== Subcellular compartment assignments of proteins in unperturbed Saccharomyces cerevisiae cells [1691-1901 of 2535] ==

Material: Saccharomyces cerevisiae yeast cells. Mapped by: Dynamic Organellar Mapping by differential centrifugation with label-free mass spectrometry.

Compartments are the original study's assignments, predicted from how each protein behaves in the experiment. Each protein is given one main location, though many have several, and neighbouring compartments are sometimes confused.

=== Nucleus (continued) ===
{"gene": "GLE1", "name": "mRNA export factor GLE1", "note": ""}
{"gene": "GSP1", "name": "GTP-binding nuclear protein GSP1/CNR1", "note": ""}
{"gene": "HAL9", "name": "Halotolerance protein 9", "note": ""}
{"gene": "HAS1", "name": "ATP-dependent RNA helicase HAS1", "note": ""}
{"gene": "HAT1", "name": "Histone acetyltransferase type B catalytic subunit", "note": ""}
{"gene": "HAT2", "name": "Histone acetyltransferase type B subunit 2", "note": ""}
{"gene": "HCA4", "name": "ATP-dependent RNA helicase HCA4", "note": ""}
{"gene": "HDA1", "name": "Histone deacetylase HDA1", "note": ""}
{"gene": "HDA2", "name": "HDA1 complex subunit 2", "note": ""}
{"gene": "HDA3", "name": "HDA1 complex subunit 3", "note": ""}
{"gene": "HFI1", "name": "SAGA complex subunit HFI1", "note": ""}
{"gene": "HHF1", "name": "Histone H4", "note": ""}
{"gene": "HHO1", "name": "Histone H1", "note": ""}
{"gene": "HHT1", "name": "Histone H3", "note": ""}
{"gene": "HIR1", "name": "Protein HIR1", "note": ""}
{"gene": "HIR2", "name": "Protein HIR2", "note": ""}
{"gene": "HIR3", "name": "Histone transcription regulator 3", "note": ""}
{"gene": "HMO1", "name": "High mobility group protein 1", "note": ""}
{"gene": "HOS4", "name": "Protein HOS4", "note": ""}
{"gene": "HPC2", "name": "Histone promoter control protein 2", "note": ""}
{"gene": "HPR1", "name": "THO complex subunit HPR1", "note": ""}
{"gene": "HRB1", "name": "Serine/arginine (SR)-type shuttling mRNA binding protein HRB1", "note": ""}
{"gene": "HRP1", "name": "Nuclear polyadenylated RNA-binding protein 4", "note": ""}
{"gene": "HSF1", "name": "Heat shock transcription factor", "note": ""}
{"gene": "HSH155", "name": "U2 snRNP component HSH155", "note": ""}
{"gene": "HST1", "name": "NAD-dependent protein deacetylase HST1", "note": ""}
{"gene": "HTA2", "name": "Histone H2A.2", "note": ""}
{"gene": "HTB2", "name": "Histone H2B.2", "note": ""}
{"gene": "HTZ1", "name": "Histone H2A.Z", "note": ""}
{"gene": "IES1", "name": "Ino eighty subunit 1", "note": ""}
{"gene": "IES2", "name": "Ino eighty subunit 2", "note": ""}
{"gene": "IES3", "name": "Ino eighty subunit 3", "note": ""}
{"gene": "IES4", "name": "Ino eighty subunit 4", "note": ""}
{"gene": "IMP3", "name": "U3 small nucleolar ribonucleoprotein protein IMP3", "note": ""}
{"gene": "IMP4", "name": "U3 small nucleolar ribonucleoprotein protein IMP4", "note": ""}
{"gene": "INO80", "name": "Chromatin-remodeling ATPase INO80", "note": ""}
{"gene": "IOC2", "name": "ISWI one complex protein 2", "note": ""}
{"gene": "IOC3", "name": "ISWI one complex protein 3", "note": ""}
{"gene": "IOC4", "name": "ISWI one complex protein 4", "note": ""}
{"gene": "IPI1", "name": "Pre-rRNA-processing protein IPI1", "note": ""}
{"gene": "IPI3", "name": "Pre-rRNA-processing protein IPI3", "note": ""}
{"gene": "IRC5", "name": "Uncharacterized ATP-dependent helicase IRC5", "note": ""}
{"gene": "IRR1", "name": "Cohesin subunit SCC3", "note": ""}
{"gene": "ISW1", "name": "ISWI chromatin-remodeling complex ATPase ISW1", "note": ""}
{"gene": "ISW2", "name": "ISWI chromatin-remodeling complex ATPase ISW2", "note": ""}
{"gene": "ITC1", "name": "Imitation switch two complex protein 1", "note": ""}
{"gene": "IXR1", "name": "Intrastrand cross-link recognition protein", "note": ""}
{"gene": "JIP5", "name": "WD repeat-containing protein JIP5", "note": ""}
{"gene": "KAP104", "name": "Importin subunit beta-2", "note": ""}
{"gene": "KAP122", "name": "Importin beta-like protein KAP122", "note": ""}
{"gene": "KAR3", "name": "Kinesin-like protein KAR3", "note": ""}
{"gene": "KIP3", "name": "Kinesin-like protein KIP3", "note": "UniProt's location: cytoplasm and cytoskeleton"}
{"gene": "KRE33", "name": "RNA cytidine acetyltransferase", "note": ""}
{"gene": "KRI1", "name": "Protein KRI1", "note": ""}
{"gene": "KRR1", "name": "KRR1 small subunit processome component", "note": ""}
{"gene": "KSS1", "name": "Mitogen-activated protein kinase KSS1", "note": ""}
{"gene": "LCP5", "name": "U3 small nucleolar ribonucleoprotein protein LCP5", "note": ""}
{"gene": "LDB7", "name": "Chromatin structure-remodeling complex protein RSC14", "note": ""}
{"gene": "LEO1", "name": "RNA polymerase-associated protein LEO1", "note": ""}
{"gene": "LGE1", "name": "Transcriptional regulatory protein LGE1", "note": ""}
{"gene": "LHP1", "name": "La protein homolog", "note": ""}
{"gene": "LOC1", "name": "60S ribosomal subunit assembly/export protein LOC1", "note": ""}
{"gene": "LOS1", "name": "Exportin-T", "note": ""}
{"gene": "LRP1", "name": "Exosome complex protein LRP1", "note": ""}
{"gene": "LUC7", "name": "Protein LUC7", "note": ""}
{"gene": "LYS21", "name": "Homocitrate synthase, mitochondrial", "note": "UniProt's location: mitochondrion"}
{"gene": "MAK11", "name": "Protein MAK11", "note": ""}
{"gene": "MAK16", "name": "Protein MAK16", "note": ""}
{"gene": "MAK21", "name": "Ribosome biogenesis protein MAK21", "note": ""}
{"gene": "MAK5", "name": "ATP-dependent RNA helicase MAK5", "note": ""}
{"gene": "MCD1", "name": "Sister chromatid cohesion protein 1", "note": ""}
{"gene": "MCM2", "name": "DNA replication licensing factor MCM2", "note": ""}
{"gene": "MCM3", "name": "DNA replication licensing factor MCM3", "note": ""}
{"gene": "MCM4", "name": "DNA replication licensing factor MCM4", "note": ""}
{"gene": "MCM5", "name": "Minichromosome maintenance protein 5", "note": ""}
{"gene": "MCM6", "name": "DNA replication licensing factor MCM6", "note": ""}
{"gene": "MCM7", "name": "DNA replication licensing factor MCM7", "note": ""}
{"gene": "MDN1", "name": "Midasin", "note": ""}
{"gene": "MED1", "name": "Mediator of RNA polymerase II transcription subunit 1", "note": ""}
{"gene": "MED4", "name": "Mediator of RNA polymerase II transcription subunit 4", "note": ""}
{"gene": "MED6", "name": "Mediator of RNA polymerase II transcription subunit 6", "note": ""}
{"gene": "MED8", "name": "Mediator of RNA polymerase II transcription subunit 8", "note": ""}
{"gene": "MEX67", "name": "mRNA export factor MEX67", "note": ""}
{"gene": "MFT1", "name": "THO complex subunit MFT1", "note": ""}
{"gene": "MIG1", "name": "Regulatory protein MIG1", "note": ""}
{"gene": "MIT1", "name": "Transcriptional regulator MIT1", "note": ""}
{"gene": "MMS1", "name": "E3 ubiquitin-protein ligase linker protein MMS1", "note": ""}
{"gene": "MMS21", "name": "E3 SUMO-protein ligase MMS21", "note": ""}
{"gene": "MOT1", "name": "TATA-binding protein-associated factor MOT1", "note": ""}
{"gene": "MOT3", "name": "Transcriptional activator/repressor MOT3", "note": ""}
{"gene": "MPE1", "name": "Protein MPE1", "note": ""}
{"gene": "MPP10", "name": "U3 small nucleolar RNA-associated protein MPP10", "note": ""}
{"gene": "MPP6", "name": "M-phase phosphoprotein 6 homolog", "note": ""}
{"gene": "MRD1", "name": "Multiple RNA-binding domain-containing protein 1", "note": ""}
{"gene": "MRT4", "name": "Ribosome assembly factor MRT4", "note": ""}
{"gene": "MSH2", "name": "DNA mismatch repair protein MSH2", "note": ""}
{"gene": "MSH6", "name": "DNA mismatch repair protein MSH6", "note": ""}
{"gene": "MSL5", "name": "Branchpoint-bridging protein", "note": ""}
{"gene": "MTR2", "name": "mRNA transport regulator MTR2", "note": ""}
{"gene": "MTR3", "name": "Exosome complex component MTR3", "note": ""}
{"gene": "MUD2", "name": "Splicing factor MUD2", "note": ""}
{"gene": "NAB2", "name": "Nuclear polyadenylated RNA-binding protein NAB2", "note": ""}
{"gene": "NAM8", "name": "Protein NAM8", "note": ""}
{"gene": "NAN1", "name": "NET1-associated nuclear protein 1", "note": ""}
{"gene": "NCB2", "name": "Negative cofactor 2 complex subunit beta", "note": ""}
{"gene": "NCL1", "name": "Multisite-specific tRNA:(cytosine-C(5))-methyltransferase", "note": ""}
{"gene": "NDC80", "name": "Kinetochore protein NDC80", "note": ""}
{"gene": "NET1", "name": "Nucleolar protein NET1", "note": ""}
{"gene": "NGG1", "name": "SAGA complex subunit NGG1", "note": ""}
{"gene": "NHP10", "name": "Non-histone protein 10", "note": ""}
{"gene": "NHP2", "name": "H/ACA ribonucleoprotein complex subunit NHP2", "note": ""}
{"gene": "NHP6A", "name": "Non-histone chromosomal protein 6A", "note": ""}
{"gene": "NHP6B", "name": "Non-histone chromosomal protein 6B", "note": ""}
{"gene": "NIP7", "name": "60S ribosome subunit biogenesis protein NIP7", "note": ""}
{"gene": "NMA111", "name": "Pro-apoptotic serine protease NMA111", "note": ""}
{"gene": "NOC2", "name": "Nucleolar complex protein 2", "note": ""}
{"gene": "NOC3", "name": "Nucleolar complex-associated protein 3", "note": ""}
{"gene": "NOC4", "name": "Nucleolar complex protein 4", "note": ""}
{"gene": "NOG1", "name": "Nucleolar GTP-binding protein 1", "note": ""}
{"gene": "NOG2", "name": "Nucleolar GTP-binding protein 2", "note": ""}
{"gene": "NOP1", "name": "rRNA 2'-O-methyltransferase fibrillarin", "note": ""}
{"gene": "NOP10", "name": "H/ACA ribonucleoprotein complex subunit NOP10", "note": ""}
{"gene": "NOP12", "name": "Nucleolar protein 12", "note": ""}
{"gene": "NOP13", "name": "Nucleolar protein 13", "note": ""}
{"gene": "NOP14", "name": "Nucleolar complex protein 14", "note": ""}
{"gene": "NOP15", "name": "Ribosome biogenesis protein 15", "note": ""}
{"gene": "NOP16", "name": "Nucleolar protein 16", "note": ""}
{"gene": "NOP2", "name": "25S rRNA (cytosine(2870)-C(5))-methyltransferase", "note": ""}
{"gene": "NOP4", "name": "Nucleolar protein 4", "note": ""}
{"gene": "NOP53", "name": "Ribosome biogenesis protein NOP53", "note": ""}
{"gene": "NOP56", "name": "Nucleolar protein 56", "note": ""}
{"gene": "NOP58", "name": "Nucleolar protein 58", "note": ""}
{"gene": "NOP6", "name": "Nucleolar protein 6", "note": ""}
{"gene": "NOP7", "name": "Pescadillo homolog", "note": ""}
{"gene": "NOP8", "name": "60S ribosome subunit biogenesis protein NOP8", "note": ""}
{"gene": "NOP9", "name": "Nucleolar protein 9", "note": ""}
{"gene": "NPL3", "name": "Serine/arginine (SR)-type shuttling mRNA binding protein NPL3", "note": ""}
{"gene": "NPL4", "name": "Nuclear protein localization protein 4", "note": ""}
{"gene": "NPL6", "name": "Chromatin structure-remodeling complex subunit RSC7", "note": ""}
{"gene": "NPT1", "name": "Nicotinate phosphoribosyltransferase", "note": ""}
{"gene": "NRD1", "name": "Protein NRD1", "note": ""}
{"gene": "NSA1", "name": "Ribosome biogenesis protein NSA1", "note": ""}
{"gene": "NSE3", "name": "Non-structural maintenance of chromosome element 3", "note": ""}
{"gene": "NSE4", "name": "Non-structural maintenance of chromosome element 4", "note": ""}
{"gene": "NSR1", "name": "Nuclear localization sequence-binding protein", "note": ""}
{"gene": "NUG1", "name": "Nuclear GTP-binding protein NUG1", "note": ""}
{"gene": "NUT1", "name": "Mediator of RNA polymerase II transcription subunit 5", "note": ""}
{"gene": "OPI1", "name": "Transcriptional repressor OPI1", "note": ""}
{"gene": "ORC1", "name": "Origin recognition complex subunit 1", "note": ""}
{"gene": "ORC3", "name": "Origin recognition complex subunit 3", "note": ""}
{"gene": "ORC4", "name": "Origin recognition complex subunit 4", "note": ""}
{"gene": "ORC5", "name": "Origin recognition complex subunit 5", "note": ""}
{"gene": "PAF1", "name": "RNA polymerase II-associated protein 1", "note": ""}
{"gene": "PAP1", "name": "Poly(A) polymerase", "note": ""}
{"gene": "PAP2", "name": "Poly(A) RNA polymerase protein 2", "note": ""}
{"gene": "PCF11", "name": "Protein PCF11", "note": ""}
{"gene": "PCT1", "name": "Choline-phosphate cytidylyltransferase", "note": "UniProt's location: membrane"}
{"gene": "PDC2", "name": "Protein PDC2", "note": ""}
{"gene": "PDE2", "name": "3',5'-cyclic-nucleotide phosphodiesterase 2", "note": ""}
{"gene": "PDP3", "name": "NuA3 HAT complex component PDP3", "note": ""}
{"gene": "PDR1", "name": "Transcription factor PDR1", "note": ""}
{"gene": "PDS5", "name": "Sister chromatid cohesion protein PDS5", "note": ""}
{"gene": "PFS2", "name": "Polyadenylation factor subunit 2", "note": ""}
{"gene": "PHO2", "name": "Regulatory protein PHO2", "note": ""}
{"gene": "PHO85", "name": "Cyclin-dependent protein kinase PHO85", "note": ""}
{"gene": "PNO1", "name": "Pre-rRNA-processing protein PNO1", "note": ""}
{"gene": "POB3", "name": "FACT complex subunit POB3", "note": ""}
{"gene": "POL1", "name": "DNA polymerase alpha catalytic subunit A", "note": ""}
{"gene": "POL12", "name": "DNA polymerase alpha subunit B", "note": ""}
{"gene": "POL2", "name": "DNA polymerase epsilon catalytic subunit A", "note": ""}
{"gene": "POL3", "name": "DNA polymerase delta catalytic subunit", "note": ""}
{"gene": "POL30", "name": "Proliferating cell nuclear antigen", "note": ""}
{"gene": "POL31", "name": "DNA polymerase delta small subunit", "note": ""}
{"gene": "POL5", "name": "rDNA transcriptional regulator POL5", "note": ""}
{"gene": "POP5", "name": "Ribonuclease P/MRP protein subunit POP5", "note": ""}
{"gene": "POP6", "name": "Ribonucleases P/MRP protein subunit POP6", "note": ""}
{"gene": "PRI1", "name": "DNA primase small subunit", "note": ""}
{"gene": "PRI2", "name": "DNA primase large subunit", "note": ""}
{"gene": "PRP19", "name": "Pre-mRNA-processing factor 19", "note": ""}
{"gene": "PRP2", "name": "Pre-mRNA-splicing factor ATP-dependent RNA helicase-like protein PRP2", "note": ""}
{"gene": "PRP21", "name": "Pre-mRNA-splicing factor PRP21", "note": ""}
{"gene": "PRP22", "name": "Pre-mRNA-splicing factor ATP-dependent RNA helicase PRP22", "note": ""}
{"gene": "PRP28", "name": "Pre-mRNA-splicing ATP-dependent RNA helicase PRP28", "note": ""}
{"gene": "PRP39", "name": "Pre-mRNA-processing factor 39", "note": ""}
{"gene": "PRP40", "name": "Pre-mRNA-processing protein PRP40", "note": ""}
{"gene": "PRP43", "name": "Pre-mRNA-splicing factor ATP-dependent RNA helicase PRP43", "note": ""}
{"gene": "PRP45", "name": "Pre-mRNA-processing protein 45", "note": ""}
{"gene": "PRP6", "name": "Pre-mRNA-splicing factor 6", "note": ""}
{"gene": "PRP8", "name": "Pre-mRNA-splicing factor 8", "note": ""}
{"gene": "PRP9", "name": "Pre-mRNA-splicing factor PRP9", "note": ""}
{"gene": "PSY2", "name": "Serine/threonine-protein phosphatase 4 regulatory subunit 3", "note": ""}
{"gene": "PTA1", "name": "Pre-tRNA-processing protein PTA1", "note": ""}
{"gene": "PTI1", "name": "Protein PTI1", "note": ""}
{"gene": "PUF6", "name": "Pumilio homology domain family member 6", "note": ""}
{"gene": "PUS1", "name": "tRNA pseudouridine synthase 1", "note": ""}
{"gene": "PUS7", "name": "Multisubstrate pseudouridine synthase 7", "note": ""}
{"gene": "PWP1", "name": "Periodic tryptophan protein 1", "note": ""}
{"gene": "PWP2", "name": "Periodic tryptophan protein 2", "note": ""}
{"gene": "PXR1", "name": "Protein PXR1", "note": ""}
{"gene": "RAD23", "name": "UV excision repair protein RAD23", "note": ""}
{"gene": "RAD27", "name": "Flap endonuclease 1", "note": ""}
{"gene": "RAD3", "name": "General transcription and DNA repair factor IIH helicase subunit XPD/RAD3", "note": ""}
{"gene": "RAD50", "name": "DNA repair protein RAD50", "note": ""}
{"gene": "RAD52", "name": "DNA repair and recombination protein RAD52", "note": ""}
{"gene": "RAD9", "name": "DNA repair protein RAD9", "note": ""}
{"gene": "RAI1", "name": "Decapping nuclease RAI1", "note": ""}
{"gene": "RAP1", "name": "DNA-binding protein RAP1", "note": ""}
{"gene": "RAT1", "name": "5'-3' exoribonuclease 2", "note": ""}
{"gene": "RCL1", "name": "rRNA processing protein RCL1", "note": ""}
{"gene": "RCM1", "name": "25S rRNA (cytosine(2278)-C(5))-methyltransferase", "note": ""}
{"gene": "RCO1", "name": "Transcriptional regulatory protein RCO1", "note": ""}